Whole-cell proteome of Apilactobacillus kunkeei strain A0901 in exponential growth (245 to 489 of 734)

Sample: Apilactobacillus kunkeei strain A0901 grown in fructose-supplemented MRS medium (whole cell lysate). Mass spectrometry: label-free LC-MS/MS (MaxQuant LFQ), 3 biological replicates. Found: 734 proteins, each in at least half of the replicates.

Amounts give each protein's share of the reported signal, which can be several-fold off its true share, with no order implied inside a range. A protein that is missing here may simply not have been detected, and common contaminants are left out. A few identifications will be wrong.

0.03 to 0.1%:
* A0901_01170, hypothetical protein
* A0901_01710, Glyoxal reductase
* A0901_01910, Pyrimidine-specific ribonucleoside hydrolase RihA
* A0901_02000, hypothetical protein
* A0901_02810, Tryptophan--tRNA ligase 2
* A0901_02940, Bifunctional protein GlmU
* A0901_03220, tRNA-dihydrouridine synthase B
* A0901_03370, Nicotinate phosphoribosyltransferase pncB2
* A0901_03380, NH(3)-dependent NAD(+) synthetase
* A0901_03500, Ribose-5-phosphate isomerase A
* A0901_03570, Putative TrmH family tRNA/rRNA methyltransferase
* A0901_04160, Ribonuclease R
* A0901_04230, UDP-N-acetylenolpyruvoylglucosamine reductase
* A0901_05810, Septation ring formation regulator EzrA
* A0901_06730, D-aspartate ligase
* A0901_06880, tRNA (guanine-N(7)-)-methyltransferase
* A0901_07180, DNA topoisomerase 4 subunit A
* A0901_07710, Signal recognition particle protein
* A0901_07790, hypothetical protein
* A0901_07880, Methionyl-tRNA formyltransferase
* A0901_07910, DNA-directed RNA polymerase subunit omega
* A0901_07990, Transcription antitermination protein NusB
* A0901_08730, Glycine--tRNA ligase alpha subunit
* A0901_08790, putative protein YqeY
* A0901_09190, Uridylate kinase
* A0901_09310, hypothetical protein
* A0901_09400, Ribonuclease Z
* A0901_09450, putative GTP-binding protein EngB
* A0901_09480, ATP-dependent Clp protease ATP-binding subunit ClpX
* A0901_09520, Ribonuclease J 2
* A0901_09680, Peptide deformylase
* A0901_09790, tRNA-specific 2-thiouridylase MnmA
* A0901_10480, Peptide chain release factor 3
* A0901_10540, UDP-N-acetylglucosamine 2-epimerase
* A0901_10860, ATP-dependent DNA helicase PcrA
* A0901_11770, Dipeptide-binding protein DppE
* A0901_12120, DegV domain-containing protein
* A0901_12490, Methionine aminopeptidase 1
* A0901_12760, hypothetical protein
* A0901_12880, 2-oxoglutarate carboxylase small subunit
* A0901_13130, hypothetical protein
* A0901_15010, hypothetical protein

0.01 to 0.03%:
* A0901_00160, Replicative DNA helicase
* A0901_00270, Aspartate ammonia-lyase
* A0901_00340, Anaerobic ribonucleoside-triphosphate reductase
* A0901_00460, Sensor protein kinase WalK
* A0901_00960, hypothetical protein
* A0901_01210, hypothetical protein
* A0901_01370, Sucrose-6-phosphate hydrolase
* A0901_01470, Alcohol dehydrogenase
* A0901_01510, Protein QmcA
* A0901_01750, Cys-tRNA(Pro)/Cys-tRNA(Cys) deacylase YbaK
* A0901_01880, 2,3-cyclic-nucleotide2-phosphodiesterase/3-nucleotidase
* A0901_02020, Thioredoxin
* A0901_02170, hypothetical protein
* A0901_02270, Poly(ribitol-phosphate)alpha-N-acetylglucosaminyltransferase
* A0901_02280, UDP-N-acetylglucosamine--peptideN-acetylglucosaminyltransferase GtfA subunit
* A0901_02310, 23S rRNA (uracil-C(5))-methyltransferase RlmCD
* A0901_02440, hypothetical protein
* A0901_02490, Purine nucleoside transport protein NupG
* A0901_02520, Sporulation initiation inhibitor protein Soj
* A0901_02590, Sensor histidine kinase RcsC
* A0901_02600, D-alanyl-D-alanine carboxypeptidase DacA
* A0901_02670, hypothetical protein
* A0901_02690, Poly-beta-1,6-N-acetyl-D-glucosamine synthase
* A0901_02840, hypothetical protein
* A0901_02910, Protein Veg
* A0901_03050, UDP-N-acetylmuramoyl-tripeptide--D-alanyl-D- alanine ligase
* A0901_03360, N-acetylglucosaminyldiphosphoundecaprenolN-acetyl-beta-D-mannosaminyltransferase
* A0901_03400, Protein YhgF
* A0901_03510, Deoxyuridine 5-triphosphate nucleotidohydrolase
* A0901_03530, putative PIN and TRAM-domain containing protein YacL
* A0901_03550, Cysteine--tRNA ligase
* A0901_03670, Phosphatidylglycerol lysyltransferase
* A0901_03680, Ribonucleoside-diphosphate reductase subunit beta nrdF2
* A0901_03830, tRNA threonylcarbamoyladenosine biosynthesis protein TsaB
* A0901_03990, HPr kinase/phosphorylase
* A0901_04050, UvrABC system protein A
* A0901_04120, Triosephosphate isomerase
* A0901_04270, hypothetical protein
* A0901_04320, Vitamin B12 import ATP-binding protein BtuD
* A0901_04380, Low affinity potassium transport system protein kup
* A0901_04710, hypothetical protein
* A0901_04750, LexA repressor
* A0901_05430, Fatty acid ABC transporter ATP-binding/permease protein
* A0901_05450, Lipid II isoglutaminyl synthase (glutamine-hydrolyzing) subunit GatD
* A0901_05500, Threonylcarbamoyl-AMP synthase
* A0901_05660, Methionine import ATP-binding protein MetN 2
* A0901_05670, Methionine import system permease protein MetP
* A0901_05680, Methionine-binding lipoprotein MetQ
* A0901_05800, Free methionine-R-sulfoxide reductase
* A0901_05820, Cysteine desulfurase IscS
* A0901_05880, Cell shape-determining protein MreC
* A0901_06010, Ribonuclease Y
* A0901_06030, DNA mismatch repair protein MutS
* A0901_06080, putative bifunctional oligoribonuclease and PAP phosphatase NrnA
* A0901_06090, DEAD-box ATP-dependent RNA helicase CshB
* A0901_06110, hypothetical protein
* A0901_06130, hypothetical protein
* A0901_06160, Endonuclease MutS2
* A0901_06210, hypothetical protein
* A0901_06230, Catabolite control protein A
* A0901_06310, hypothetical protein
* A0901_06370, Acid sugar phosphatase
* A0901_06400, Putative peptidyl-prolyl cis-trans isomerase
* A0901_06630, Beta-Ala-Xaa dipeptidase
* A0901_06720, UDP-N-acetylmuramoyl-L-alanyl-D-glutamate--L- lysine ligase
* A0901_06740, Aspartate racemase
* A0901_06760, L-2-hydroxyisocaproate dehydrogenase
* A0901_06850, Protein hit
* A0901_06890, Thioredoxin-like protein YtpP
* A0901_06940, DNA polymerase I
* A0901_06950, Formamidopyrimidine-DNA glycosylase
* A0901_07050, putative protein YqeH
* A0901_07090, Ribosomal silencing factor RsfS
* A0901_07170, DNA topoisomerase 4 subunit B
* A0901_07220, Peptide methionine sulfoxide reductase MsrB
* A0901_07230, Peptide methionine sulfoxide reductase MsrA
* A0901_07270, Protein DegV
* A0901_07370, Bifunctional protein PyrR
* A0901_07400, Formate--tetrahydrofolate ligase 1
* A0901_07440, Ribosomal RNA large subunit methyltransferase L
* A0901_07480, Penicillin-binding protein 1A
* A0901_07500, hypothetical protein
* A0901_07590, 5-amino-6-(5-phospho-D-ribitylamino)uracilphosphatase YitU
* A0901_07610, putative tautomerase
* A0901_07650, Ribosome maturation factor RimM
* A0901_07730, Signal recognition particle receptor FtsY
* A0901_07760, Acyl carrier protein
* A0901_07840, Small ribosomal subunit biogenesis GTPase RsgA
* A0901_07870, Ribosomal RNA small subunit methyltransferase B
* A0901_08120, hypothetical protein
* A0901_08210, Penicillin-binding protein 2B
* A0901_08250, Endolytic murein transglycosylase
* A0901_08340, Protein LacX, plasmid
* A0901_08360, DNA topoisomerase 1
* A0901_08390, Ribosome biogenesis GTPase A
* A0901_08440, Thymidylate synthase
* A0901_08480, Beta-barrel assembly-enhancing protease
* A0901_08570, Ribosomal large subunit pseudouridine synthase B
* A0901_08620, Conserved virulence factor B
* A0901_08690, tRNA (adenine(22)-N(1))-methyltransferase
* A0901_08750
* A0901_08770, Endoribonuclease YbeY
* A0901_08810, Putative pyruvate, phosphate dikinase regulatory protein
* A0901_08820, putative endonuclease 4
* A0901_08840, Teichoic acid translocation permease protein TagG
* A0901_08920, GTP pyrophosphokinase
* A0901_08940, Ribosomal protein L11 methyltransferase
* A0901_08960, hypothetical protein
* A0901_08990, Elongation factor 4
* A0901_09000, Chaperone protein DnaJ
* A0901_09020, Protein GrpE
* A0901_09060, Ribosome-binding factor A
* A0901_09120, DNA polymerase III PolC-type
* A0901_09160, Ditrans,polycis-undecaprenyl-diphosphatesynthase ((2E,6E)-farnesyl-diphosphate specific)
* A0901_09170, hypothetical protein
* A0901_09220, D-lactate/D-glycerate dehydrogenase
* A0901_09250, 1-acyl-sn-glycerol-3-phosphate acyltransferase
* A0901_09320, Hydroxymethylglutaryl-CoA synthase
* A0901_09410
* A0901_09530, 30S ribosomal protein S15
* A0901_09750, Ribose-phosphate pyrophosphokinase
* A0901_09800, hypothetical protein
* A0901_09940, UDP-N-acetylmuramoylalanine--D-glutamate ligase
* A0901_09960, Penicillin-binding protein 2B
* A0901_10080, Oligoendopeptidase F, plasmid
* A0901_10430, Alpha-galactosylglucosyldiacylglycerol synthase
* A0901_10460, ATP-dependent Clp protease ATP-binding subunit ClpE
* A0901_10520, hypothetical protein
* A0901_10550, Putative glycosyltransferase CsbB
* A0901_10600, Phosphate-specific transport system accessory protein PhoU
* A0901_10790, putative RNA methyltransferase
* A0901_10800, Diacylglycerol kinase
* A0901_10830, Glutamyl-tRNA(Gln) amidotransferase subunit C
* A0901_10840, hypothetical protein
* A0901_10850, DNA ligase
* A0901_11010, 50S ribosomal protein L36
* A0901_11430, Deoxyguanosine kinase
* A0901_11520, HTH-type transcriptional regulator MntR
* A0901_11710, DNA helicase IV
* A0901_11720, 2,3-bisphosphoglycerate-dependentphosphoglycerate mutase
* A0901_11730, Oligopeptide transport ATP-binding protein OppF
* A0901_11740, Oligopeptide transport ATP-binding protein OppD
* A0901_11780
* A0901_11830, Xaa-Pro dipeptidyl-peptidase
* A0901_11840, Proline iminopeptidase
* A0901_11870, Virulence protein
* A0901_11890, hypothetical protein
* A0901_11910, Thiamine import ATP-binding protein ThiQ
* A0901_12310, Phosphoenolpyruvate carboxylase
* A0901_12320, putative N-acetyl-LL-diaminopimelate aminotransferase
* A0901_12400, hypothetical protein
* A0901_12430, Glycine betaine/carnitine transport ATP-binding protein GbuA
* A0901_12480, hypothetical protein
* A0901_12550, Hydroxymethylpyrimidine/phosphomethylpyrimidinekinase
* A0901_12770, Putative membrane protein YdgH
* A0901_12800, Glyoxal reductase
* A0901_12860, Acetyl-coenzyme A carboxylase carboxyl transferase subunit alpha
* A0901_12870, Acetyl-coenzyme A carboxylase carboxyl transferase subunit beta
* A0901_12920, Malonyl CoA-acyl carrier protein transacylase
* A0901_13050, hypothetical protein
* A0901_13200, Organic hydroperoxide resistance transcriptional regulator
* A0901_13300, Oligopeptide-binding protein OppA
* A0901_13330, hypothetical protein
* A0901_13490, Tyrosine-protein kinase YwqD
* A0901_13510, Polyisoprenyl-teichoic acid--peptidoglycan teichoic acid transferase TagU
* A0901_13620, Protein LemA
* A0901_13770, Gamma-glutamyl-gamma-aminobutyrate hydrolase PuuD
* A0901_13800, 2-methoxy-6-polyprenyl-1,4-benzoquinolmethylase, mitochondrial
* A0901_13890, hypothetical protein
* A0901_14220, Aminopeptidase N
* A0901_14450, Manganese-binding lipoprotein MntA
* A0901_14610, L-cystine import ATP-binding protein TcyC
* A0901_14840, hypothetical protein
* A0901_15410, Signal peptidase IB
* A0901_15430, tRNA uridine 5-carboxymethylaminomethyl modification enzyme MnmG
* A0901_15450, hypothetical protein

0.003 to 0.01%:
* A0901_00010, Chromosomal replication initiator protein DnaA
* A0901_01340, Putative fructokinase
* A0901_01870, Ribonuclease Y
* A0901_01950, Lipoteichoic acid synthase 1
* A0901_02140, Adenylosuccinate synthetase
* A0901_02150, Adenylosuccinate lyase
* A0901_03740, Nucleoid-associated protein YbaB
* A0901_03850, tRNA N6-adenosine threonylcarbamoyltransferase
* A0901_04490, hypothetical protein
* A0901_04720, hypothetical protein
* A0901_06640, Deoxyguanosine kinase
* A0901_06910, hypothetical protein
* A0901_07130, 50S ribosomal protein L32
* A0901_07940, 16S/23S rRNA (cytidine-2-O)-methyltransferase TlyA
* A0901_08100, HTH-type transcriptional regulator GlnR
* A0901_08330, Membrane protein insertase MisCB
* A0901_08780, PhoH-like protein
* A0901_08800, 30S ribosomal protein S21
* A0901_08930, Ribosomal RNA small subunit methyltransferase E
* A0901_10050, NAD kinase
* A0901_11820, hypothetical protein
* A0901_12060, putative L-asparaginase
* A0901_12460, Neutral endopeptidase
* A0901_12940, 3-oxoacyl-[acyl-carrier-protein] synthase 3
* A0901_13830, Alpha-acetolactate decarboxylase
* A0901_15210, hypothetical protein
* A0901_15440, tRNA modification GTPase MnmE